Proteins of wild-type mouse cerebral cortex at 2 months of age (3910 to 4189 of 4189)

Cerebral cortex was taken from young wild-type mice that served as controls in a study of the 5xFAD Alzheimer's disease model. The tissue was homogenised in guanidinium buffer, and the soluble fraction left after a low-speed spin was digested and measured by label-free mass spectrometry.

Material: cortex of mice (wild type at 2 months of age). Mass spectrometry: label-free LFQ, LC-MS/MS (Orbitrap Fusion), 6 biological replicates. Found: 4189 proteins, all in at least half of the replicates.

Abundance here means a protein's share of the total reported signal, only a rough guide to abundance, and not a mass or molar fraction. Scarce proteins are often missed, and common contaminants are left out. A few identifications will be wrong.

3910. Metabotropic glutamate receptor 4 (Grm4) | 2.4 ppm
3911. Sperm-associated antigen 7 (Spag7) | 2.4 ppm
3912. Quinone oxidoreductase-like protein 2 (Cryzl2) | 2.4 ppm
3913. Tyrosine-protein kinase receptor TYRO3 (Tyro3) | 2.3 ppm
3914. Glucose-fructose oxidoreductase domain-containing protein 1 (Gfod1) | 2.3 ppm
3915. N-alpha-acetyltransferase 50 (Naa50) | 2.3 ppm
3916. Protein FAM234B (Fam234b) | 2.3 ppm
3917. Transportin-1 (Tnpo1) | 2.3 ppm
3918. Leucine-rich repeat transmembrane neuronal protein 4 (Lrrtm4) | 2.3 ppm
3919. UBX domain-containing protein 4 (Ubxn4) | 2.3 ppm
3920. Cell division cycle protein 23 homolog (Cdc23) | 2.3 ppm
3921. Bone morphogenetic protein receptor type-2 (Bmpr2) | 2.3 ppm
3922. F-box only protein 21 (Fbxo21) | 2.3 ppm
3923. Dynein light chain Tctex-type 1 (Dynlt1) | 2.3 ppm
3924. Aldehyde dehydrogenase family 3 member B1 (Aldh3b1) | 2.3 ppm
3925. Predicted gene 2381 (Gm2381) | 2.3 ppm
3926. Serine protease HTRA1 (Htra1) | 2.3 ppm
3927. Claudin-10 (Cldn10) | 2.3 ppm
3928. Methionine--tRNA ligase, mitochondrial (Mars2) | 2.3 ppm
3929. SWI/SNF-related matrix-associated actin-dependent regulator of chromatin subfamily B member 1 (Smarcb1) | 2.3 ppm
3930. 3-oxoacyl-[acyl-carrier-protein] reductase (Cbr4) | 2.3 ppm
3931. Small ribosomal subunit protein mS35 (Mrps35) | 2.3 ppm
3932. ABC-type oligopeptide transporter ABCB9 (Abcb9) | 2.3 ppm
3933. Transforming growth factor-beta receptor-associated protein 1 (Tgfbrap1) | 2.3 ppm
3934. Magnesium transporter MRS2 homolog, mitochondrial (Mrs2) | 2.3 ppm
3935. Peroxisomal carnitine O-octanoyltransferase (Crot) | 2.2 ppm
3936. Large ribosomal subunit protein mL40 (Mrpl40) | 2.2 ppm
3937. COMM domain-containing protein 7 (Commd7) | 2.2 ppm
3938. Y-box-binding protein 1 (Ybx1/Ybx2/Ybx3) | 2.2 ppm
3939. Signal transducer and activator of transcription 1 (Stat1) | 2.2 ppm
3940. Eukaryotic translation initiation factor 2A (Eif2a) | 2.2 ppm
3941. Glypican-6 (Gpc6) | 2.2 ppm
3942. Ubiquitin carboxyl-terminal hydrolase 39 (Usp39) | 2.2 ppm
3943. Small ribosomal subunit protein bS21m (Mrps21) | 2.2 ppm
3944. Myotubularin-related protein 12 (Mtmr12) | 2.2 ppm
3945. NLR family member X1 (Nlrx1) | 2.2 ppm
3946. Protein phosphatase 1 regulatory subunit 16A (Ppp1r16a) | 2.2 ppm
3947. SAFB-like transcription modulator (Sltm) | 2.2 ppm
3948. Iron-sulfur cluster co-chaperone protein HscB (Hscb) | 2.2 ppm
3949. Cyclin-dependent kinase 5 activator 2 (Cdk5r2) | 2.2 ppm
3950. Epidermal growth factor receptor (Egfr) | 2.2 ppm
3951. Protein FAM3C (Fam3c) | 2.2 ppm
3952. Solute carrier family 23 member 2 (Slc23a2) | 2.2 ppm
3953. Signal recognition particle 19 kDa protein (Srp19) | 2.2 ppm
3954. U6 snRNA-associated Sm-like protein LSm1 (Lsm1) | 2.2 ppm
3955. DnaJ homolog subfamily B member 12 (Dnajb12) | 2.2 ppm
3956. Small conductance calcium-activated potassium channel protein 2 (Kcnn2/Kcnn1) | 2.2 ppm
3957. MORN repeat-containing protein 4 (Morn4) | 2.2 ppm
3958. Phosphatidate cytidylyltransferase 1 (Cds1) | 2.2 ppm
3959. Ephrin-B3 (Efnb3) | 2.1 ppm
3960. Contactin-associated protein like 5-1 (Cntnap5a) | 2.1 ppm
3961. Nuclear pore complex protein Nup133 (Nup133) | 2.1 ppm
3962. RalA-binding protein 1 (Ralbp1) | 2.1 ppm
3963. Protein adenylyltransferase SelO, mitochondrial (Selenoo) | 2.1 ppm
3964. Alkyldihydroxyacetonephosphate synthase, peroxisomal (Agps) | 2.1 ppm
3965. Synaptosomal-associated protein 23 (Snap23) | 2.1 ppm
3966. Nuclear receptor-interacting protein 2 (Nrip2) | 2.1 ppm
3967. Myb-binding protein 1A (Mybbp1a) | 2.1 ppm
3968. SLIT and NTRK-like protein 5 (Slitrk5) | 2.1 ppm
3969. Ubiquitin-like protein 3 (Ubl3) | 2.1 ppm
3970. COMM domain-containing protein 8 (Commd8) | 2.1 ppm
3971. FUN14 domain-containing protein 2 (Fundc2) | 2.1 ppm
3972. Cytochrome c oxidase assembly protein COX20, mitochondrial (Cox20) | 2.1 ppm
3973. Protein angel homolog 2 (Angel2) | 2.1 ppm
3974. Netrin-G2 (Ntng2) | 2.1 ppm
3975. Major vault protein (Mvp) | 2.1 ppm
3976. GTPase-activating Rap/Ran-GAP domain-like protein 3 (Garnl3) | 2.1 ppm
3977. Mothers against decapentaplegic homolog 4 (Smad4) | 2.1 ppm
3978. Protein FAM151B (Fam151b) | 2.1 ppm
3979. Mitochondrial protein C2orf69 homolog (Q9D9H8) | 2 ppm
3980. WD repeat-containing protein 41 (Wdr41) | 2 ppm
3981. Phosphatase and actin regulator 3 (Phactr3) | 2 ppm
3982. Ceramide-1-phosphate transfer protein (Cptp) | 2 ppm
3983. Zinc finger protein 512 (Znf512) | 2 ppm
3984. Distal membrane-arm assembly complex protein 2 (Dmac2) | 2 ppm
3985. Glutamate receptor ionotropic, delta-1 (Grid1) | 2 ppm
3986. Synaptophysin-like protein 1 (Sypl1) | 2 ppm
3987. Sodium-dependent phosphate transporter 1 (Slc20a1) | 2 ppm
3988. Histone-lysine N-methyltransferase SMYD3 (Smyd3) | 2 ppm
3989. Nuclear receptor coactivator 7 (Ncoa7) | 2 ppm
3990. Large ribosomal subunit protein uL23m (Mrpl23) | 2 ppm
3991. Cytochrome c oxidase subunit 7A2-like, mitochondrial (Cox7a2l) | 2 ppm
3992. Transmembrane and coiled-coil domains protein 1 (Tmcc1) | 2 ppm
3993. Rab-3A-interacting protein (Rab3ip) | 2 ppm
3994. Integrin alpha-6 (Itga6) | 2 ppm
3995. N-alpha-acetyltransferase 20 (Naa20) | 2 ppm
3996. OTU domain-containing protein 7A (Otud7a) | 2 ppm
3997. Phosphatidylinositide phosphatase SAC2 (Inpp5f) | 2 ppm
3998. Ubiquitin-like domain-containing CTD phosphatase 1 (Ublcp1) | 2 ppm
3999. UDP-glucose 4-epimerase (Gale) | 1.9 ppm
4000. Gap junction beta-6 protein (Gjb6) | 1.9 ppm
4001. Endothelial differentiation-related factor 1 (Edf1) | 1.9 ppm
4002. SRSF protein kinase 1 (Srpk1) | 1.9 ppm
4003. FERRY endosomal RAB5 effector complex subunit 3 (Ferry3) | 1.9 ppm
4004. Small ribosomal subunit protein mS34 (Mrps34) | 1.9 ppm
4005. Protein EFR3 homolog A (Efr3a) | 1.9 ppm
4006. Activin receptor type-1B (Acvr1b) | 1.9 ppm
4007. Protein MEMO1 (Memo1) | 1.9 ppm
4008. DnaJ homolog subfamily C member 10 (Dnajc10) | 1.9 ppm
4009. Ankyrin repeat domain-containing protein 13D (Ankrd13d) | 1.9 ppm
4010. Large ribosomal subunit protein uL30m (Mrpl30) | 1.9 ppm
4011. E3 ubiquitin-protein ligase synoviolin (Syvn1) | 1.9 ppm
4012. E3 ubiquitin-protein ligase HECTD1 (Hectd1) | 1.9 ppm
4013. DNA repair protein SWI5 homolog (Swi5) | 1.9 ppm
4014. Ribosome quality control complex subunit TCF25 (Tcf25) | 1.9 ppm
4015. Metallothionein-1 (Mt1) | 1.9 ppm
4016. Choline-phosphate cytidylyltransferase A (Pcyt1a) | 1.9 ppm
4017. Cysteine protease ATG4C (Atg4c) | 1.8 ppm
4018. Glutamate receptor ionotropic, delta-2 (Grid2) | 1.8 ppm
4019. Nuclear cap-binding protein subunit 1 (Ncbp1) | 1.8 ppm
4020. Junctional cadherin 5-associated protein (Jcad) | 1.8 ppm
4021. DNA-directed RNA polymerase II subunit RPB2 (Polr2b) | 1.8 ppm
4022. Vacuolar protein sorting-associated protein 26C (Vps26c) | 1.8 ppm
4023. Small ribosomal subunit protein mS26 (Mrps26) | 1.8 ppm
4024. GDP-fucose protein O-fucosyltransferase 2 (Pofut2) | 1.8 ppm
4025. cAMP-dependent protein kinase inhibitor gamma (Pkig) | 1.8 ppm
4026. Tumor necrosis factor alpha-induced protein 8-like protein 3 (Tnfaip8l3) | 1.8 ppm
4027. SPARC (Sparc) | 1.8 ppm
4028. UBX domain-containing protein 2B (Ubxn2b) | 1.8 ppm
4029. Leucine-rich repeat and fibronectin type-III domain-containing protein 4 (Lrfn4) | 1.8 ppm
4030. Lysosomal phospholipase A and acyltransferase (Pla2g15) | 1.8 ppm
4031. SID1 transmembrane family member 1 (Sidt1) | 1.8 ppm
4032. Multiple inositol polyphosphate phosphatase 1 (Minpp1) | 1.7 ppm
4033. Thymocyte nuclear protein 1 (Thyn1) | 1.7 ppm
4034. Exocyst complex component 6 (Exoc6) | 1.7 ppm
4035. 5'-AMP-activated protein kinase subunit beta-1 (Prkab1) | 1.7 ppm
4036. Mast/stem cell growth factor receptor Kit (Kit) | 1.7 ppm
4037. Protein kinase C iota type (Prkci) | 1.7 ppm
4038. Major facilitator superfamily domain-containing protein 6 (Mfsd6) | 1.7 ppm
4039. Dipeptidyl peptidase 8 (Dpp8) | 1.7 ppm
4040. Caspase recruitment domain-containing protein 11 (Card11) | 1.7 ppm
4041. Probable cytosolic iron-sulfur protein assembly protein CIAO1 (Ciao1) | 1.7 ppm
4042. EGF-like repeat and discoidin I-like domain-containing protein 3 (Edil3) | 1.7 ppm
4043. GTP-binding protein REM 2 (Rem2) | 1.7 ppm
4044. Inner nuclear membrane protein Man1 (Lemd3) | 1.7 ppm
4045. ATP-dependent RNA helicase DDX19A (Ddx19a) | 1.7 ppm
4046. Coiled-coil domain-containing protein 43 (Ccdc43) | 1.7 ppm
4047. Calsyntenin-3 (Clstn3) | 1.7 ppm
4048. Tyrosine-protein phosphatase non-receptor type 4 (Ptpn4) | 1.7 ppm
4049. Armadillo-like helical domain-containing protein 3 (Armh3) | 1.6 ppm
4050. Unconventional myosin-Ic (Myo1c) | 1.6 ppm
4051. Lipid scramblase CLPTM1L (Clptm1l) | 1.6 ppm
4052. Nocturnin (Noct) | 1.6 ppm
4053. Galactosylgalactosylxylosylprotein 3-beta-glucuronosyltransferase 3 (B3gat3) | 1.6 ppm
4054. Eukaryotic peptide chain release factor GTP-binding subunit ERF3B (Gspt2) | 1.6 ppm
4055. 5'-3' exoribonuclease 2 (Xrn2) | 1.6 ppm
4056. Protein tyrosine phosphatase type IVA 2 (Ptp4a2) | 1.6 ppm
4057. Ubiquitin carboxyl-terminal hydrolase 9Y (Usp9y) | 1.6 ppm
4058. Eukaryotic translation initiation factor 4E-binding protein 2 (Eif4ebp2) | 1.6 ppm
4059. Protein transport protein Sec61 subunit alpha isoform 2 (Sec61a2) | 1.6 ppm
4060. T-box brain protein 1 (Tbr1) | 1.6 ppm
4061. Leucine-rich repeat transmembrane protein FLRT1 (Flrt1) | 1.6 ppm
4062. Inositol hexakisphosphate kinase 1 (Ip6k1) | 1.6 ppm
4063. Ankyrin repeat and LEM domain-containing protein 2 (Ankle2) | 1.6 ppm
4064. Palmitoyltransferase ZDHHC17 (Zdhhc17) | 1.6 ppm
4065. Acid sphingomyelinase-like phosphodiesterase 3b (Smpdl3b) | 1.6 ppm
4066. Tetratricopeptide repeat protein 9C (Ttc9c) | 1.5 ppm
4067. NFX1-type zinc finger-containing protein 1 (Znfx1) | 1.5 ppm
4068. Transmembrane emp24 domain-containing protein 4 (Tmed4) | 1.5 ppm
4069. Replication protein A 32 kDa subunit (Rpa2) | 1.5 ppm
4070. Neural proliferation differentiation and control protein 1 (Npdc1) | 1.5 ppm
4071. GDP-Man:Man(3)GlcNAc(2)-PP-Dol alpha-1,2-mannosyltransferase (Alg11) | 1.5 ppm
4072. Phosphofurin acidic cluster sorting protein 2 (Pacs2) | 1.5 ppm
4073. Adhesion G protein-coupled receptor A1 (Adgra1) | 1.5 ppm
4074. Glucose-6-phosphatase 3 (G6pc3) | 1.5 ppm
4075. Microtubule-associated serine/threonine-protein kinase 1 (Mast1) | 1.5 ppm
4076. Ephrin type-B receptor 3 (Ephb3) | 1.5 ppm
4077. Oxidoreductase NAD-binding domain-containing protein 1 (Oxnad1) | 1.5 ppm
4078. Diacylglycerol lipase-beta (Daglb) | 1.5 ppm
4079. Cystine/glutamate transporter (Slc7a11) | 1.5 ppm
4080. Centromere/kinetochore protein zw10 homolog (Zw10) | 1.5 ppm
4081. Evolutionarily conserved signaling intermediate in Toll pathway, mitochondrial (Ecsit) | 1.5 ppm
4082. Protein phosphatase 1 regulatory subunit 12C (Ppp1r12c) | 1.5 ppm
4083. Ceramide transfer protein (Cert1) | 1.5 ppm
4084. NudC domain-containing protein 2 (Nudcd2) | 1.5 ppm
4085. Platelet-activating factor acetylhydrolase (Pla2g7) | 1.4 ppm
4086. Protein phosphatase 1L (Ppm1l) | 1.4 ppm
4087. Lipoma-preferred partner homolog (Lpp) | 1.4 ppm
4088. Guanine nucleotide exchange protein SMCR8 (Smcr8) | 1.4 ppm
4089. NPC intracellular cholesterol transporter 2 (Npc2) | 1.4 ppm
4090. NAC-alpha domain-containing protein 1 (Nacad) | 1.4 ppm
4091. Nucleoporin NUP35 (Nup35) | 1.4 ppm
4092. Cytoplasmic polyadenylation element-binding protein 4 (Cpeb4) | 1.4 ppm
4093. Coenzyme Q-binding protein COQ10 homolog B, mitochondrial (Coq10b) | 1.4 ppm
4094. Syntaxin-17 (Stx17) | 1.4 ppm
4095. CD59A glycoprotein (Cd59a) | 1.4 ppm
4096. Ubiquitin carboxyl-terminal hydrolase (Usp31) | 1.4 ppm
4097. High mobility group protein 20A (Hmg20a) | 1.3 ppm
4098. Actin-binding LIM protein 3 (Ablim3) | 1.3 ppm
4099. SUN domain-containing protein 1 (Sun1) | 1.3 ppm
4100. WD repeat- and FYVE domain-containing protein 4 (Wdfy4) | 1.3 ppm
4101. Muscarinic acetylcholine receptor M4 (Chrm4) | 1.3 ppm
4102. (Lyso)-N-acylphosphatidylethanolamine lipase (Abhd4) | 1.3 ppm
4103. Acyl-coenzyme A oxidase (Acox3) | 1.3 ppm
4104. VPS10 domain-containing receptor SorCS3 (Sorcs3) | 1.3 ppm
4105. Gm4845 | 1.3 ppm
4106. Cathepsin Z (Ctsz) | 1.3 ppm
4107. UPF0449 protein C19orf25 homolog (Q9D7E4) | 1.3 ppm
4108. Cdc42 effector protein 1 (Cdc42ep1) | 1.2 ppm
4109. Anoctamin-10 (Ano10) | 1.2 ppm
4110. Sorting nexin-15 (Snx15) | 1.2 ppm
4111. Ethanolamine kinase 1 (Etnk1) | 1.2 ppm
4112. Podocalyxin-like protein 2 (Podxl2) | 1.2 ppm
4113. Diphosphomevalonate decarboxylase (Mvd) | 1.2 ppm
4114. Phosphatidylglycerophosphatase and protein-tyrosine phosphatase 1 (Ptpmt1) | 1.2 ppm
4115. Phosphorylase b kinase regulatory subunit beta (Phkb) | 1.1 ppm
4116. E3 ubiquitin-protein ligase TRIM33 (Trim33) | 1.1 ppm
4117. Tyrosine-protein kinase CSK (Csk) | 1.1 ppm
4118. LIM and senescent cell antigen-like-containing domain protein 1 (Lims1/Lims2) | 1.1 ppm
4119. Inter-alpha-trypsin inhibitor heavy chain H5 (Itih5) | 1.1 ppm
4120. Probable cysteine--tRNA ligase, mitochondrial (Cars2) | 1.1 ppm
4121. Protein archease (Zbtb8os) | 1.1 ppm
4122. N-alpha-acetyltransferase 30 (Naa30) | 1.1 ppm
4123. Kinase suppressor of Ras 2 (Ksr2) | 1.1 ppm
4124. Phosphatidylserine decarboxylase proenzyme, mitochondrial (Pisd) | 1.1 ppm
4125. FERM domain-containing protein 8 (Frmd8) | 1.1 ppm
4126. Zinc finger CCCH type containing 7B (Zc3h7b) | 1.1 ppm
4127. Calcipressin-2 (Rcan2) | 1.1 ppm
4128. HCLS1-associated protein X-1 (Hax1) | 1.1 ppm
4129. Rap guanine nucleotide exchange factor-like 1 (Rapgefl1) | 1.1 ppm
4130. Family with sequence similarity 171, member A1 (Fam171a1) | 1 ppm
4131. FUN14 domain-containing protein 1 (Fundc1) | 1 ppm
4132. Leucine zipper putative tumor suppressor 1 (Lzts1) | 1 ppm
4133. Protein MIX23 (Mix23) | 1 ppm
4134. Histone H2AX (H2ax) | 1 ppm
4135. Podocalyxin (Podxl) | 1 ppm
4136. Valine--tRNA ligase, mitochondrial (Vars2) | 1 ppm
4137. Protein phosphatase 1 regulatory subunit 14B (Ppp1r14b) | 1 ppm
4138. Protein DOP1A (Dop1a) | 0.99 ppm
4139. NHS-like protein 2 (Nhsl2) | 0.98 ppm
4140. Large ribosomal subunit protein mL55 (Mrpl55) | 0.98 ppm
4141. Gamma-tubulin complex component 6 (Tubgcp6) | 0.96 ppm
4142. E3 ubiquitin-protein ligase TTC3 (Ttc3) | 0.96 ppm
4143. Prominin-1 (Prom1) | 0.96 ppm
4144. Matrilin-4 (Matn4) | 0.94 ppm
4145. Carboxypeptidase D (Cpd) | 0.94 ppm
4146. Ribonucleoside-diphosphate reductase subunit M2 B (Rrm2b) | 0.93 ppm
4147. Large ribosomal subunit protein mL37 (Mrpl37) | 0.92 ppm
4148. Ankyrin repeat domain 29 (Ankrd29) | 0.91 ppm
4149. Kinase non-catalytic C-lobe domain-containing protein 1 (Kndc1) | 0.9 ppm
4150. 3'-5' RNA helicase YTHDC2 (Ythdc2) | 0.89 ppm
4151. Breast cancer anti-estrogen resistance protein 1 (Bcar1) | 0.89 ppm
4152. CBP80/20-dependent translation initiation factor (Ctif) | 0.88 ppm
4153. Histidine--tRNA ligase, mitochondrial (Hars2) | 0.88 ppm
4154. MTOR-associated protein MEAK7 (Meak7) | 0.87 ppm
4155. Calcium-responsive transactivator (Ss18l1) | 0.87 ppm
4156. Structural maintenance of chromosomes protein 3 (Smc3) | 0.86 ppm
4157. Melanoma-associated antigen D1 (Maged1) | 0.84 ppm
4158. Homeobox protein Meis2 (Meis2/Meis1) | 0.84 ppm
4159. Pre-B-cell leukemia transcription factor 1 (Pbx1) | 0.84 ppm
4160. Cationic amino acid transporter 2 (Slc7a2) | 0.83 ppm
4161. Tubby protein (Tub) | 0.82 ppm
4162. TBC1 domain family member 23 (Tbc1d23) | 0.79 ppm
4163. Reticulophagy regulator 3 (Retreg3) | 0.79 ppm
4164. Nicotinate phosphoribosyltransferase (Naprt) | 0.78 ppm
4165. Torsin-1A-interacting protein 1 (Tor1aip1) | 0.78 ppm
4166. Immunoglobulin superfamily containing leucine-rich repeat protein 2 (Islr2) | 0.76 ppm
4167. Integrin-linked kinase-associated serine/threonine phosphatase 2C (Ilkap) | 0.75 ppm
4168. Anaphase-promoting complex subunit 5 (Anapc5) | 0.75 ppm
4169. 11-beta-hydroxysteroid dehydrogenase 1 (Hsd11b1) | 0.75 ppm
4170. Poly(A) RNA polymerase, mitochondrial (Mtpap) | 0.75 ppm
4171. Transducin beta-like protein 2 (Tbl2) | 0.71 ppm
4172. Cytotoxic granule associated RNA binding protein TIA1 (Tia1) | 0.71 ppm
4173. D-aminoacyl-tRNA deacylase 2 (Dtd2) | 0.7 ppm
4174. Pannexin-1 (Panx1) | 0.69 ppm
4175. TAF15 RNA polymerase II, TATA box binding protein (TBP)-associated factor (Taf15) | 0.64 ppm
4176. Nondiscriminating glutamyl-tRNA synthetase EARS2, mitochondrial (Ears2) | 0.64 ppm
4177. BTB/POZ domain-containing protein KCTD15 (Kctd15) | 0.61 ppm
4178. PDZ domain-containing protein 11 (Pdzd11) | 0.6 ppm
4179. Small ribosomal subunit protein bS6m (Mrps6) | 0.6 ppm
4180. Ubiquitin-associated and SH3 domain-containing protein B (Ubash3b) | 0.6 ppm
4181. Double-stranded RNA-binding protein Staufen homolog 1 (Stau1) | 0.58 ppm
4182. Aspartate--tRNA ligase, mitochondrial (Dars2) | 0.55 ppm
4183. U2 small nuclear ribonucleoprotein B'' (Snrpb2) | 0.51 ppm
4184. Ethanolamine-phosphate phospho-lyase (Etnppl) | 0.49 ppm
4185. Son of sevenless homolog 1 (Sos1) | 0.49 ppm
4186. THO complex subunit 2 (Thoc2) | 0.49 ppm
4187. Paxillin (Pxn) | 0.49 ppm
4188. Peptidyl-prolyl cis-trans isomerase-like 4 (Ppil4) | 0.48 ppm
4189. Beta-catenin-interacting protein 1 (Ctnnbip1) | 0.44 ppm